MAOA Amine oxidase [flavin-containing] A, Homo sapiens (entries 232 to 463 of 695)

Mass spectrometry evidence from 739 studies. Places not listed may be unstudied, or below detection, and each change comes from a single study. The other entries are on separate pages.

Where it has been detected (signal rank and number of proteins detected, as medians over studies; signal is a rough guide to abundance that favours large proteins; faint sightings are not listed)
- differentiated neurons | no. 1100 of 3200 (1 study)
- pelvis | no. 1500 of 5400 (1 study)
- CHP-212 cells | no. 890 of 1900 (1 study)
- Huh7 cells (Homo sapiens with Severe acute respiratory syndrome coronavirus 2) | no. 1800 of 7600 (1 study)
- microglia | no. 1700 of 7200 (1 study)
- skeletal muscle | no. 1000 of 2400 (11 studies, middle half 730 to 1400)
- soleus muscle | no. 1200 of 3600 (1 study)
- pancreatic stellate cells | no. 1300 of 4200 (1 study)
- temporal lobe | no. 1300 of 3800 (1 study)
- Panc 10.05 cells | no. 1500 of 5500 (1 study)
- Huh1 cells | no. 1600 of 5900 (2 studies, 1400 to 1800)
- renal proximal tubular epithelial cells | no. 1800 of 7500 (1 study)
- pancreatic tumor | no. 1500 of 5100 (4 studies, 1200 to 2200)
- cardiac endothelial cells | no. 2000 of 8400 (1 study)
- OE19 cells | no. 1200 of 3200 (1 study)
- tumor | no. 1700 of 6200 (1 study)
- monocyte-derived macrophages | no. 1400 of 4300 (5 studies, 500 to 2300)
- parietal cortex | no. 1300 of 3700 (1 study)
- SK-MEL-28 cells | no. 2200 of 11000 (1 study)
- exocrine pancreas parenchyma | no. 1100 of 2500 (1 study)
- AGS cells | no. 1600 of 5300 (3 studies, 1200 to 4500)
- N/TERT keratinocytes | no. 1500 of 4700 (1 study)
- occipital cortex | no. 1300 of 3800 (1 study)
- appendix | no. 990 of 2000 (1 study)
- NBL-S cells | no. 1400 of 3900 (1 study)
- trophoblast stem cells | no. 1600 of 5200 (2 studies, 1500 to 1700)
- SUM159PT cells | no. 1700 of 6000 (4 studies, 770 to 2800)
- TT cells | no. 2000 of 8100 (1 study)
- skull | no. 1400 of 4200 (2 studies, 1100 to 1800)
- aortic valve | no. 1400 of 3800 (1 study)
- SW480 cells | no. 2100 of 8500 (3 studies, 1200 to 5900)
- hepatic stellate cells | no. 1800 of 6400 (1 study)
- cerebellum | no. 1400 of 3700 (5 studies, 690 to 2300)
- iPSC-derived neurons | no. 1900 of 7500 (2 studies, 1700 to 2200)
- oral squamous cell carcinoma | no. 1500 of 4600 (1 study)
- renal proximal tubular epithelial cells (Homo sapiens with BK polyomavirus) | no. 2000 of 7500 (1 study)
- iPSC-derived macrophages | no. 1700 of 5300 (3 studies, 1200 to 2000)
- motor cortex | no. 1300 of 3000 (1 study)
- adrenal medulla | no. 1100 of 2400 (1 study)
- telencephalic organoids | no. 1800 of 5900 (1 study)
- blood outgrowth endothelial cells | no. 2100 of 8300 (1 study)
- lymph node perfusate | no. 900 of 1500 (1 study)
- EGI-1 cells | no. 1800 of 5800 (1 study)
- iris | no. 1200 of 2800 (1 study)
- PSN1 cells | no. 2200 of 8900 (1 study)
- epidermis of skin equivalent | no. 1400 of 3700 (1 study)
- ERα-CALUX cells | no. 1600 of 4700 (1 study)
- cerebellar cortex | no. 930 of 1500 (1 study)
- colorectal cancer organoids | no. 1900 of 6200 (3 studies, 510 to 2500)
- anterior lens capsule | no. 1800 of 5500 (1 study)
- coronary artery endothelial cells | no. 1700 of 4700 (3 studies, 790 to 2000)
- seminal vesicle | no. 1100 of 1800 (1 study)
- skeletal muscle fibers | no. 1200 of 2200 (2 studies, 980 to 1400)
- HBEC3-KT cells | no. 1700 of 4600 (1 study)
- H441 cells | no. 2200 of 7600 (3 studies, 1900 to 2500)
- SH-SY5Y cells | no. 2200 of 7500 (12 studies, middle half 1700 to 3200)
- aortic endothelial cells | no. 2000 of 6100 (2 studies, 1500 to 2400)
- vertebra | no. 1900 of 5700 (1 study)
- stem cell-derived islets | no. 1700 of 4700 (1 study)
- C3A cells | no. 1500 of 3400 (1 study)
- coronary artery smooth muscle cells | no. 1500 of 3600 (2 studies, 1100 to 1900)
- iPSC-derived neural cells | no. 2300 of 8300 (1 study)
- iPSC-derived midbrain dopaminergic neurons | no. 2100 of 6800 (2 studies, 1700 to 2500)
- paraganglioma | no. 1500 of 3500 (1 study)
- pancreatic cancer cells | no. 2000 of 6300 (1 study)
- pheochromocytoma cells | no. 1600 of 3600 (1 study)
- iPSC-derived cardioids | no. 1800 of 4600 (1 study)
- Huh7 cells | no. 2300 of 7500 (8 studies, middle half 1500 to 3300)
- iPSC-derived astrocytes (Homo sapiens with JC polyomavirus) | no. 2300 of 7600 (1 study)
- sonicate fluid | no. 1400 of 2700 (1 study)
- double-positive cells | no. 2000 of 5800 (1 study)
- anus | no. 1300 of 2600 (1 study)
- type 2 skeletal muscle fibers | no. 1200 of 1900 (1 study)
- ovarian tumor | no. 2300 of 7700 (2 studies, 870 to 3800)
- GP2d cells | no. 2100 of 6200 (1 study)
- synovial fibroblasts | no. 2100 of 6000 (1 study)
- melanoma | no. 2100 of 6100 (2 studies, 1900 to 2300)
- SCC-25 cells | no. 1600 of 3300 (1 study)
- bile | no. 1200 of 2000 (2 studies, 1100 to 1300)
- neurons | no. 2100 of 5800 (1 study)
- HUVEC | no. 2400 of 7500 (4 studies, 2000 to 2800)
- choroid plexus organoids | no. 2200 of 6300 (1 study)
- neural progenitor cells | no. 2100 of 5700 (1 study)
- granulosa cells | no. 1800 of 4000 (4 studies, 1500 to 2100)
- OKF6/TERT1 cells | no. 1800 of 4100 (1 study)
- iPSC-derived microglia | no. 2300 of 6500 (3 studies, 410 to 3200)
- dermal microvascular endothelial cells | no. 2300 of 6700 (2 studies, 410 to 4300)
- dorsolateral prefrontal cortex | no. 1500 of 2800 (1 study)
- trigeminal ganglion | no. 1400 of 2300 (1 study)
- kidney organoids | no. 1900 of 4200 (1 study)
- pluripotent stem cells | no. 2200 of 5600 (1 study)
- enteroids | no. 2300 of 6300 (1 study)
- carotid atherosclerotic plaque | no. 2000 of 4400 (1 study)
- infrarenal aorta | no. 1400 of 2300 (1 study)
- brain organoids (Homo sapiens with Oropouche virus) | no. 2200 of 5200 (1 study)
- dermis | no. 1500 of 2500 (2 studies, 1300 to 1700)
- QBI-293 cells | no. 2500 of 7000 (1 study)
- differentiated neural progenitor cells | no. 2300 of 5900 (1 study)
- KYSE-270 cells | no. 2800 of 8300 (1 study)
- KM12C cells | no. 2500 of 6800 (1 study)
- endothelial cells | no. 1600 of 2700 (2 studies, 530 to 2700)
- HPAC cells | no. 2500 of 6100 (1 study)
- head and neck squamous cell carcinoma tumor | no. 3100 of 9200 (1 study)
- bronchoalveolar lavage fluid | no. 2200 of 4600 (1 study)
- pancreatic β-like cell spheroids | no. 1600 of 2400 (1 study)
- U2OS cells | no. 2700 of 7000 (10 studies, middle half 2000 to 3200)
- LGG275 astrocytoma cells | no. 2400 of 5300 (1 study)
- iPSC-derived dopaminergic neurons | no. 3100 of 8800 (1 study)
- T24 cells | no. 2600 of 6100 (2 studies, 960 to 4200)
- induced neurons | no. 1900 of 3300 (3 studies, 1400 to 3300)
- SK-N-BE(2) cells | no. 2700 of 6600 (2 studies, 2200 to 3100)
- Capan-2 cells | no. 2300 of 4900 (1 study)
- OVCAR-3 cells | no. 3100 of 8700 (2 studies, 2300 to 3900)
- MDA-MB-231-LM2 cells | no. 2500 of 5600 (1 study)
- internal thoracic artery endothelial cells | no. 1800 of 3000 (1 study)
- BT-474 cells | no. 2500 of 5600 (1 study)
- HFFF-TERT fibroblasts (Homo sapiens with Human betaherpesvirus 5) | no. 3000 of 7800 (1 study)
- diffuse intrinsic pontine glioma cells | no. 2000 of 3300 (1 study)
- LS180 cells | no. 3700 of 11000 (1 study)
- NCI-H292 cells | no. 2700 of 6000 (1 study)
- MDA-MB-231 cells | no. 2700 of 5900 (17 studies, middle half 2100 to 3600)
- A549 cells (Homo sapiens with Influenza A virus) | no. 3300 of 8800 (2 studies, 3000 to 3700)
- blood | no. 2100 of 3400 (1 study)
- iPSC-derived podocytes | no. 2100 of 3400 (1 study)
- U-87 MG cells | no. 3100 of 7400 (3 studies, 1200 to 3300)
- KM12SM cells | no. 2900 of 6700 (1 study)
- intestinal epithelial cell monolayers | no. 2700 of 5500 (1 study)
- iPSC-derived astrocytes | no. 3000 of 6800 (4 studies, 760 to 4200)
- MDA-MB-415 cells | no. 2300 of 4000 (1 study)
- 293T cells | no. 3200 of 7600 (1 study)
- umbilical vein endothelial cells | no. 2900 of 6200 (2 studies, 2100 to 3700)
- BT-20 cells | no. 3300 of 8100 (1 study)
- HEK293 cells | no. 3100 of 6900 (22 studies, middle half 2200 to 3800)
- lung microvascular endothelial cells | no. 2500 of 4600 (1 study)
- KBM-7 cells | no. 3200 of 7500 (1 study)
- glioma stem cells | no. 3500 of 8500 (2 studies, 2600 to 4300)
- 293T cells (Homo sapiens with Severe acute respiratory syndrome coronavirus 2) | no. 3300 of 7600 (1 study)
- MDA-MB-468 cells | no. 2800 of 5600 (1 study)
- iPSC-derived endothelial cells | no. 3100 of 6700 (1 study)
- luminal progenitor cells | no. 2900 of 5800 (1 study)
- gingival fibroblasts (Homo sapiens with Human alphaherpesvirus 1) | no. 2700 of 5200 (1 study)
- cardiac microtissue | no. 2200 of 3300 (1 study)
- vertebra bone marrow | no. 2800 of 5400 (1 study)
- lung endothelial cells | no. 3500 of 8500 (1 study)
- HAP1 cells | no. 3200 of 7100 (8 studies, middle half 2900 to 3700)
- retinal pigment epithelium | no. 3300 of 7100 (1 study)
- macrophages | no. 2400 of 3900 (1 study)
- bone marrow mesenchymal stromal cells | no. 3000 of 5800 (1 study)
- cancer cell lines | no. 3300 of 6600 (1 study)
- KM12L4a cells | no. 3100 of 5600 (1 study)
- MCF7 cells | no. 3500 of 7200 (9 studies, middle half 2000 to 3900)
- brain endothelial cells | no. 3800 of 8500 (1 study)
- lentoid bodies | no. 3800 of 8700 (1 study)
- astrocytes (Homo sapiens with Severe acute respiratory syndrome coronavirus 2) | no. 3100 of 5600 (1 study)
- astrocytes (Homo sapiens with Human immunodeficiency virus 1 with Severe acute respiratory syndrome coronavirus 2) | no. 3100 of 5600 (1 study)
- stratum corneum | no. 2500 of 3500 (1 study)
- PC-3 cells | no. 3300 of 6400 (3 studies, 980 to 5300)
- cerebral organoids | no. 3200 of 5700 (6 studies, 1900 to 4100)
- cancer-associated fibroblasts | no. 3400 of 6700 (2 studies, 3300 to 3600)
- T cells | no. 2800 of 4400 (1 study)
- KM12 cells | no. 3200 of 5500 (2 studies, 2100 to 4200)
- MCF7 and T47D cells | no. 3700 of 7400 (1 study)
- HCT116 cells | no. 3700 of 7300 (12 studies, middle half 2800 to 4700)
- MIA PaCa-2 cells | no. 4000 of 8600 (1 study)
- SNU-423 cells | no. 3600 of 6600 (1 study)
- UT-7 cells | no. 3500 of 5900 (1 study)
- HPNE cells | no. 3200 of 4900 (1 study)
- dermal fibroblasts | no. 3400 of 5700 (3 studies, 2000 to 3800)
- HEK293T cells | no. 3800 of 6700 (8 studies, middle half 2400 to 4400)
- MFM223 and MDA-MB-231 cells | no. 3900 of 6900 (1 study)
- Ewing sarcoma xenograft tumors (Homo sapiens with Mus musculus) | no. 3500 of 5600 (1 study)
- astrocytes | no. 3500 of 5600 (1 study)
- SW620 cells | no. 3900 of 6800 (1 study)
- BEAS-2B cells | no. 3400 of 5100 (2 studies, 1400 to 5400)
- induced pluripotent stem cells | no. 4300 of 7900 (8 studies, middle half 2700 to 5700)
- NCI-H1975 cells | no. 3600 of 5500 (2 studies, 1900 to 5200)
- iPSC-derived cardiac cells | no. 4000 of 6800 (1 study)
- K029A cells | no. 4000 of 6600 (1 study)
- SK-MEL-2 cells | no. 4000 of 6600 (1 study)
- SK-MEL-147 cells | no. 4400 of 8000 (1 study)
- DAOY cells | no. 4200 of 7000 (1 study)
- embryonic stem cells | no. 4700 of 8900 (1 study)
- A673 cells | no. 3800 of 5900 (2 studies, 3400 to 4300)
- A549 cells | no. 4200 of 7000 (8 studies, middle half 3900 to 5200)
- SK-N-BE(2) cells (Homo sapiens with Human alphaherpesvirus 3) | no. 3800 of 5600 (1 study)
- SET-2 cells | no. 3900 of 5900 (1 study)
- VL-17A cells | no. 4000 of 6100 (1 study)
- colon cancer cells | no. 4100 of 6100 (1 study)
- SaOS-2 cells | no. 4400 of 7000 (1 study)
- MRC-5 cells | no. 4000 of 5900 (1 study)
- Calu-3 cells | no. 4600 of 7400 (1 study)
- iPSC-derived midbrain progenitor cells | no. 4400 of 6700 (1 study)
- Calu-3 cells (Homo sapiens with Severe acute respiratory syndrome coronavirus 2) | no. 4600 of 7400 (1 study)
- embryoid bodies | no. 4600 of 7200 (1 study)
- 1321N1 cells | no. 5700 of 11000 (1 study)
- kidney endothelial cells | no. 5200 of 8500 (1 study)
- BE(2)-C cells | no. 4900 of 7400 (1 study)
- iPSC-derived neuronal cells | no. 5100 of 7600 (1 study)
- LP-1 cells | no. 5600 of 8100 (1 study)
- A375 cells | no. 6100 of 9000 (1 study)

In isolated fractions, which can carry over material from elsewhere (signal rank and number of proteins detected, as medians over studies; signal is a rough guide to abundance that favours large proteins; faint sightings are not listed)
- adipocytes, extracellular vesicles | no. 27 of 920 (1 study)
- neuroblastoma xenograft, plasma membrane | no. 73 of 4300 (1 study)
- NCI-H358 tumoroids, extracellular matrix extract | no. 59 of 2500 (1 study)
- Kelly cells, plasma membrane | no. 100 of 3400 (1 study)
- liver, microsomes | no. 110 of 3800 (1 study)
- SK-N-AS cells, plasma membrane | no. 140 of 4400 (1 study)
- substantia nigra, synaptosomes | no. 70 of 1100 (1 study)
- liver, low-speed pellet | no. 150 of 3600 (1 study)
- cerebral cortex, microvessels | no. 210 of 6100 (1 study)
- retina, RIPA buffer extract | no. 190 of 4600 (1 study)
- kidney tubulointerstitium, cellular fraction | no. 120 of 2000 (1 study)
- glomerulus, cellular fraction | no. 150 of 2300 (1 study)
- placenta, extracellular matrix | no. 110 of 1100 (1 study)
- retinal pigment epithelium, mitochondria-enriched fraction | no. 250 of 4100 (1 study)
- LNCaP cells, extracellular vesicles | no. 240 of 3800 (1 study)
- brain microvessels, microvessels | no. 180 of 1600 (1 study)
- NLF cells, plasma membrane | no. 310 of 4300 (1 study)
- angular gyrus, Sarkosyl-soluble fraction | no. 310 of 4000 (1 study)
- gastric mucus, mucus | no. 160 of 970 (1 study)
- middle frontal gyrus, membranes | no. 220 of 1700 (1 study)
- lung, insoluble fraction | no. 210 of 1400 (1 study)
- liver, RIPA-soluble fraction | no. 280 of 2200 (1 study)
- PC-3 cells, extracellular vesicles | no. 360 of 3600 (1 study)
- NBL-S cells, plasma membrane | no. 450 of 4800 (1 study)
- HEK293 cells, mitochondria | no. 560 of 6900 (3 studies, 480 to 1200)
- omentum, extracellular matrix | no. 180 of 730 (1 study)
- SH-SY5Y cells, plasma membrane | no. 540 of 4600 (1 study)
- HCT116 cells, mitochondria | no. 420 of 2700 (1 study)
- cerebral cortex, synaptoneurosomes | no. 590 of 5400 (1 study)
- SH-SY5Y cells, mitochondria | no. 440 of 3000 (1 study)
- frontal cortex, extracellular matrix | no. 250 of 900 (1 study)
- pancreatic stellate cells, cell surface | no. 370 of 1800 (1 study)